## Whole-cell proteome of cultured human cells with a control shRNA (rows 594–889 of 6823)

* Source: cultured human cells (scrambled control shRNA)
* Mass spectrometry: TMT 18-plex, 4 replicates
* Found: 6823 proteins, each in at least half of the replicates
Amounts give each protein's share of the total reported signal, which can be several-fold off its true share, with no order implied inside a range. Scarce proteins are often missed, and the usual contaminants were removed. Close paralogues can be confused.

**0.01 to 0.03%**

| gene name | name |
| --- | --- |
| ABCE1 | ATP-binding cassette sub-family E member 1 |
| ABHD10 | Palmitoyl-protein thioesterase ABHD10, mitochondrial |
| ACAA2 | 3-ketoacyl-CoA thiolase, mitochondrial |
| ACO2 | Aconitate hydratase, mitochondrial |
| ACOT7 | Cytosolic acyl coenzyme A thioester hydrolase |
| ACSL4 | Long-chain-fatty-acid--CoA ligase 4 |
| ACTR1A | Alpha-centractin |
| ADGRE5 | Adhesion G protein-coupled receptor E5 |
| ADSL | Adenylosuccinate lyase |
| AIFM1 | Apoptosis-inducing factor 1, mitochondrial |
| AIMP1 | Aminoacyl tRNA synthase complex-interacting multifunctional protein 1 |
| AIP | AH receptor-interacting protein |
| AK1 | Adenylate kinase isoenzyme 1 |
| AKR1C1 | Aldo-keto reductase family 1 member C1 |
| ALCAM | CD166 antigen |
| ALDH18A1 | Delta-1-pyrroline-5-carboxylate synthase |
| ALDH7A1 | Alpha-aminoadipic semialdehyde dehydrogenase |
| ALDH9A1 | 4-trimethylaminobutyraldehyde dehydrogenase |
| ANXA7 | Annexin A7 |
| AP1B1 | AP-1 complex subunit beta-1 |
| AP2A1 | AP-2 complex subunit alpha-1 |
| AP2M1 | AP-2 complex subunit mu |
| AP3B1 | AP-3 complex subunit beta-1 |
| API5 | Apoptosis inhibitor 5 |
| APRT | Adenine phosphoribosyltransferase |
| ARHGAP1 | Rho GTPase-activating protein 1 |
| ARHGDIB | Rho GDP-dissociation inhibitor 2 |
| ARHGEF1 | Rho guanine nucleotide exchange factor 1 |
| ARPC1A | Actin-related protein 2/3 complex subunit 1A |
| ARPC1B | Actin-related protein 2/3 complex subunit 1B |
| ARPC3 | Actin-related protein 2/3 complex subunit 3 |
| ARPC5 | Actin-related protein 2/3 complex subunit 5 |
| ASNS | Asparagine synthetase [glutamine-hydrolyzing] |
| ATAD3A | ATPase family AAA domain-containing protein 3A |
| ATL3 | Atlastin-3 |
| ATP1A3 | Sodium/potassium-transporting ATPase subunit alpha-3 |
| ATP2B1 | Plasma membrane calcium-transporting ATPase 1 |
| ATP5F1C | ATP synthase F(1) complex subunit gamma, mitochondrial |
| ATP5PD | ATP synthase peripheral stalk subunit d, mitochondrial |
| ATP5PO | ATP synthase peripheral stalk subunit OSCP, mitochondrial |
| ATP6V1A | V-type proton ATPase catalytic subunit A |
| ATP6V1B2 | V-type proton ATPase subunit B, brain isoform |
| ATP6V1C1 | V-type proton ATPase subunit C 1 |
| ATP6V1E1 | V-type proton ATPase subunit E 1 |
| BCAT2 | Branched-chain-amino-acid aminotransferase, mitochondrial |
| BOLA2 | BolA-like protein 2 |
| BPNT1 | 3'(2'),5'-bisphosphate nucleotidase 1 |
| BSG | Basigin |
| C1QBP | Complement component 1 Q subcomponent-binding protein, mitochondrial |
| CALU | Calumenin |
| CAPZA2 | F-actin-capping protein subunit alpha-2 |
| CAST | Calpastatin |
| CDK12 | Cyclin-dependent kinase 12 |
| CHD4 | Chromodomain-helicase-DNA-binding protein 4 |
| CHMP4B | Charged multivesicular body protein 4b |
| CLTA | Clathrin light chain A |
| COLGALT1 | Procollagen galactosyltransferase 1 |
| COMT | Catechol O-methyltransferase |
| CORO1B | Coronin-1B |
| CPOX | Oxygen-dependent coproporphyrinogen-III oxidase, mitochondrial |
| CSDE1 | Cold shock domain-containing protein E1 |
| CUL2 | Cullin-2 |
| CUL4B | Cullin-4B |
| CYB5R3 | NADH-cytochrome b5 reductase 3 |
| DCTN1 | Dynactin subunit 1 |
| DCTN2 | Dynactin subunit 2 |
| DDX46 | Probable ATP-dependent RNA helicase DDX46 |
| DECR1 | 2,4-dienoyl-CoA reductase [(3E)-enoyl-CoA-producing], mitochondrial |
| DENR | Density-regulated protein |
| DLST | Dihydrolipoyllysine-residue succinyltransferase component of 2-oxoglutarate dehydrogenase complex, mitochondrial |
| DNAJA1 | DnaJ homolog subfamily A member 1 |
| DNAJA2 | DnaJ homolog subfamily A member 2 |
| DNAJB1 | DnaJ homolog subfamily B member 1 |
| DNM1 | Dynamin-1 |
| DNM1L | Dynamin-1-like protein |
| DNM3 | Dynamin-3 |
| DUT | Deoxyuridine 5'-triphosphate nucleotidohydrolase, mitochondrial |
| DYNC1LI1 | Cytoplasmic dynein 1 light intermediate chain 1 |
| ECI2 | Enoyl-CoA delta isomerase 2 |
| ECPAS | Proteasome adapter and scaffold protein ECM29 |
| EGFR | Epidermal growth factor receptor |
| EIF2A | Eukaryotic translation initiation factor 2A |
| EIF3L | Eukaryotic translation initiation factor 3 subunit L |
| EIF3M | Eukaryotic translation initiation factor 3 subunit M |
| EIF4B | Eukaryotic translation initiation factor 4B |
| EIF4G3 | Eukaryotic translation initiation factor 4 gamma 3 |
| EIF5 | Eukaryotic translation initiation factor 5 |
| ENO2 | Gamma-enolase |
| EPB41L2 | Band 4.1-like protein 2 |
| EPHA2 | Ephrin type-A receptor 2 |
| ERO1A | ERO1-like protein alpha |
| ESYT2 | Extended synaptotagmin-2 |
| FKBP1A | Peptidyl-prolyl cis-trans isomerase FKBP1A |
| FKBP3 | Peptidyl-prolyl cis-trans isomerase FKBP3 |
| FTH1 | Ferritin heavy chain |
| FTL | Ferritin light chain |
| GAPVD1 | GTPase-activating protein and VPS9 domain-containing protein 1 |
| GBE1 | 1,4-alpha-glucan-branching enzyme |
| GFPT1 | Glutamine--fructose-6-phosphate aminotransferase [isomerizing] 1 |
| GMPS | GMP synthase [glutamine-hydrolyzing] |
| GNPDA1 | Glucosamine-6-phosphate deaminase 1 |
| GPD2 | Glycerol-3-phosphate dehydrogenase, mitochondrial |
| GSTM3 | Glutathione S-transferase Mu 3 |
| GSTP1 | Glutathione S-transferase P |
| H1-10 | Histone H1.10 |
| H2AC7 | Histone H2A type 1-D |
| H2AX | Histone H2AX |
| H3-3A | Histone H3.3 |
| H3-7 | Histone H3-7 |
| HACD3 | Very-long-chain (3R)-3-hydroxyacyl-CoA dehydratase 3 |
| HADH | Hydroxyacyl-coenzyme A dehydrogenase, mitochondrial |
| HADHB | Trifunctional enzyme subunit beta, mitochondrial |
| HARS2 | Histidine--tRNA ligase, mitochondrial |
| HDGF | Hepatoma-derived growth factor |
| HDLBP | Vigilin |
| HLA-C | HLA class I histocompatibility antigen, C alpha chain |
| HMGB3 | High mobility group protein B3 |
| HNRNPA0 | Heterogeneous nuclear ribonucleoprotein A0 |
| HNRNPA3 | Heterogeneous nuclear ribonucleoprotein A3 |
| HNRNPAB | Heterogeneous nuclear ribonucleoprotein A/B |
| HNRNPH3 | Heterogeneous nuclear ribonucleoprotein H3 |
| HNRNPUL1 | Heterogeneous nuclear ribonucleoprotein U-like protein 1 |
| HNRNPUL2 | Heterogeneous nuclear ribonucleoprotein U-like protein 2 |
| HPRT1 | Hypoxanthine-guanine phosphoribosyltransferase |
| HSD17B12 | Very-long-chain 3-oxoacyl-CoA reductase |
| HUWE1 | E3 ubiquitin-protein ligase HUWE1 |
| IKBIP | Inhibitor of nuclear factor kappa-B kinase-interacting protein |
| ILK | Scaffold protein ILK |
| ISG15 | Ubiquitin-like protein ISG15 |
| KHDRBS1 | KH domain-containing, RNA-binding, signal transduction-associated protein 1 |
| KPNA2 | Importin subunit alpha-1 |
| LAMP2 | Lysosome-associated membrane glycoprotein 2 |
| LCP1 | Plastin-2 |
| LGALS3BP | Galectin-3-binding protein |
| LMNB2 | Lamin-B2 |
| LMO7 | LIM domain only protein 7 |
| MAP2K1 | Dual specificity mitogen-activated protein kinase kinase 1 |
| MAP2K2 | Dual specificity mitogen-activated protein kinase kinase 2 |
| MAPK1 | Mitogen-activated protein kinase 1 |
| MAPK14 | Mitogen-activated protein kinase 14 |
| MAPRE1 | Microtubule-associated protein RP/EB family member 1 |
| MATR3 | Matrin-3 |
| MCAM | Cell surface glycoprotein MUC18 |
| MCM3 | DNA replication licensing factor MCM3 |
| MCM4 | DNA replication licensing factor MCM4 |
| MCM6 | DNA replication licensing factor MCM6 |
| MCM7 | DNA replication licensing factor MCM7 |
| MCTS1 | Malignant T-cell-amplified sequence 1 |
| MESD | LRP chaperone MESD |
| MIA3 | Transport and Golgi organization protein 1 homolog |
| MLEC | Malectin |
| MSH2 | DNA mismatch repair protein Msh2 |
| MTA2 | Metastasis-associated protein MTA2 |
| MYDGF | Myeloid-derived growth factor |
| MYO6 | Unconventional myosin-VI |
| NANS | N-acetylneuraminate-9-phosphate synthase |
| NAP1L4 | Nucleosome assembly protein 1-like 4 |
| NCAPD2 | Condensin complex subunit 1 |
| NEFL | Neurofilament light polypeptide |
| NMT1 | Glycylpeptide N-tetradecanoyltransferase 1 |
| NNT | NAD(P) transhydrogenase, mitochondrial |
| NPLOC4 | Nuclear protein localization protein 4 homolog |
| OAT | Ornithine aminotransferase, mitochondrial |
| OGDH | 2-oxoglutarate dehydrogenase complex component E1 |
| OPA1 | Dynamin-like GTPase OPA1, mitochondrial |
| P4HA1 | Prolyl 4-hydroxylase subunit alpha-1 |
| PACSIN2 | Protein kinase C and casein kinase substrate in neurons protein 2 |
| PARP1 | Poly [ADP-ribose] polymerase 1 |
| PCBP3 | Poly(rC)-binding protein 3 |
| PDLIM5 | PDZ and LIM domain protein 5 |
| PEBP1 | Phosphatidylethanolamine-binding protein 1 |
| PFDN6 | Prefoldin subunit 6 |
| PFKM | ATP-dependent 6-phosphofructokinase, muscle type |
| PGK2 | Phosphoglycerate kinase 2 |
| PGRMC2 | Membrane-associated progesterone receptor component 2 |
| PITRM1 | Presequence protease, mitochondrial |
| PLOD2 | Procollagen-lysine,2-oxoglutarate 5-dioxygenase 2 |
| PPM1G | Protein phosphatase 1G |
| PPP1CC | Serine/threonine-protein phosphatase PP1-gamma catalytic subunit |
| PPP1R12A | Protein phosphatase 1 regulatory subunit 12A |
| PREP | Prolyl endopeptidase |
| PRKCA | Protein kinase C alpha type |
| PRPF19 | Pre-mRNA-processing factor 19 |
| PRRC1 | Protein PRRC1 |
| PSAT1 | Phosphoserine aminotransferase |
| PSMB1 | Proteasome subunit beta type-1 |
| PSMB6 | Proteasome subunit beta type-6 |
| PSMB7 | Proteasome subunit beta type-7 |
| PSMD7 | 26S proteasome non-ATPase regulatory subunit 7 |
| PSMD8 | 26S proteasome non-ATPase regulatory subunit 8 |
| PSME3 | Proteasome activator complex subunit 3 |
| PTK2 | Focal adhesion kinase 1 |
| PTRH2 | Peptidyl-tRNA hydrolase 2, mitochondrial |
| PXN | Paxillin |
| RAB18 | Ras-related protein Rab-18 |
| RAB2A | Ras-related protein Rab-2A |
| RAD23B | UV excision repair protein RAD23 homolog B |
| RAD50 | DNA repair protein RAD50 |
| RALB | Ras-related protein Ral-B |
| RBMXL1 | RNA binding motif protein, X-linked-like-1 |
| RCC1 | Regulator of chromosome condensation |
| RHOG | Rho-related GTP-binding protein RhoG |
| RPA1 | Replication protein A 70 kDa DNA-binding subunit |
| RPL10 | Large ribosomal subunit protein uL16 |
| RPL11 | Large ribosomal subunit protein uL5 |
| RPL18 | Large ribosomal subunit protein eL18 |
| RPL18A | Large ribosomal subunit protein eL20 |
| RPL21 | Large ribosomal subunit protein eL21 |
| RPL26 | Large ribosomal subunit protein uL24 |
| RPL27 | Large ribosomal subunit protein eL27 |
| RPL28 | Large ribosomal subunit protein eL28 |
| RPL35A | Large ribosomal subunit protein eL33 |
| RPL37 | Large ribosomal subunit protein eL37 |
| RPL7 | Large ribosomal subunit protein uL30 |
| RPRD1B | Regulation of nuclear pre-mRNA domain-containing protein 1B |
| RPS11 | Small ribosomal subunit protein uS17 |
| RPS15A | Small ribosomal subunit protein uS8 |
| RPS17 | Small ribosomal subunit protein eS17 |
| RPS19 | Small ribosomal subunit protein eS19 |
| RPS20 | Small ribosomal subunit protein uS10 |
| RPS21 | Small ribosomal subunit protein eS21 |
| RPS8 | Small ribosomal subunit protein eS8 |
| RTRAF | RNA transcription, translation and transport factor protein |
| RUVBL1 | RuvB-like 1 |
| S100A10 | Protein S100-A10 |
| SART3 | Spliceosome associated factor 3, U4/U6 recycling protein |
| SDHA | Succinate dehydrogenase [ubiquinone] flavoprotein subunit, mitochondrial |
| SDHB | Succinate dehydrogenase [ubiquinone] iron-sulfur subunit, mitochondrial |
| SEC22B | Vesicle-trafficking protein SEC22b |
| SEC23A | Protein transport protein Sec23A |
| SEC24C | Protein transport protein Sec24C |
| SEC31A | Protein transport protein Sec31A |
| SEPTIN2 | Septin-2 |
| SERBP1 | SERPINE1 mRNA-binding protein 1 |
| SERPINB1 | Leukocyte elastase inhibitor |
| SF3A3 | Splicing factor 3A subunit 3 |
| SF3B1 | Splicing factor 3B subunit 1 |
| SF3B2 | Splicing factor 3B subunit 2 |
| SFXN1 | Sideroflexin-1 |
| SH3BGRL3 | SH3 domain-binding glutamic acid-rich-like protein 3 |
| SH3GL1 | Endophilin-A2 |
| SLC25A24 | Mitochondrial adenyl nucleotide antiporter SLC25A24 |
| SLC2A1 | Solute carrier family 2, facilitated glucose transporter member 1 |
| SLK | STE20-like serine/threonine-protein kinase |
| SMC1A | Structural maintenance of chromosomes protein 1A |
| SNRPA | U1 small nuclear ribonucleoprotein A |
| SNRPB2 | U2 small nuclear ribonucleoprotein B'' |
| SNRPGP15 | Putative small nuclear ribonucleoprotein G-like protein 15 |
| SNX2 | Sorting nexin-2 |
| SPTBN2 | Spectrin beta chain, non-erythrocytic 2 |
| SPTBN4 | Spectrin beta chain, non-erythrocytic 4 |
| SQOR | Sulfide:quinone oxidoreductase, mitochondrial |
| SRP54 | Signal recognition particle subunit SRP54 |
| SRP68 | Signal recognition particle subunit SRP68 |
| SRRT | Serrate RNA effector molecule homolog |
| SRSF1 | Serine/arginine-rich splicing factor 1 |
| SRSF6 | Serine/arginine-rich splicing factor 6 |
| SSR4 | Translocon-associated protein subunit delta |
| SSRP1 | FACT complex subunit SSRP1 |
| STAT1 | Signal transducer and activator of transcription 1-alpha/beta |
| STT3A | Dolichyl-diphosphooligosaccharide--protein glycosyltransferase subunit STT3A |
| SUB1 | Activated RNA polymerase II transcriptional coactivator p15 |
| SUCLG2 | Succinate--CoA ligase [GDP-forming] subunit beta, mitochondrial |
| SUGT1 | Protein SGT1 homolog |
| SUPT16H | FACT complex subunit SPT16 |
| SURF4 | Surfeit locus protein 4 |
| TBCA | Tubulin-specific chaperone A |
| TECR | Very-long-chain enoyl-CoA reductase |
| TFG | Protein TFG |
| THOP1 | Thimet oligopeptidase |
| TIMM44 | Mitochondrial import inner membrane translocase subunit TIM44 |
| TLN2 | Talin-2 |
| TM9SF2 | Transmembrane 9 superfamily member 2 |
| TMED9 | Transmembrane emp24 domain-containing protein 9 |
| TMOD3 | Tropomodulin-3 |
| TMPO | Lamina-associated polypeptide 2, isoform alpha |
| TP53 | Cellular tumor antigen p53 |
| TTC1 | Tetratricopeptide repeat protein 1 |
| TWF2 | Twinfilin-2 |
| TXNDC12 | Thioredoxin domain-containing protein 12 |
| TXNL1 | Thioredoxin-like protein 1 |
| TXNRD1 | Thioredoxin reductase 1, cytoplasmic |
| U2AF1 | Splicing factor U2AF 35 kDa subunit |
| U2AF2 | Splicing factor U2AF 65 kDa subunit |
| UBA6 | Ubiquitin-like modifier-activating enzyme 6 |
| UBE2I | SUMO-conjugating enzyme UBC9 |
| UBR4 | E3 ubiquitin-protein ligase UBR4 |
| UCHL3 | Ubiquitin carboxyl-terminal hydrolase isozyme L3 |
| UGGT1 | UDP-glucose:glycoprotein glucosyltransferase 1 |
| UGP2 | UTP--glucose-1-phosphate uridylyltransferase |
| UQCRC1 | Cytochrome b-c1 complex subunit 1, mitochondrial |
| USO1 | General vesicular transport factor p115 |
| USP5 | Ubiquitin carboxyl-terminal hydrolase 5 |
| USP9X | Ubiquitin carboxyl-terminal hydrolase 9X |
| XPNPEP1 | Xaa-Pro aminopeptidase 1 |
| ZNF185 | Zinc finger protein 185 |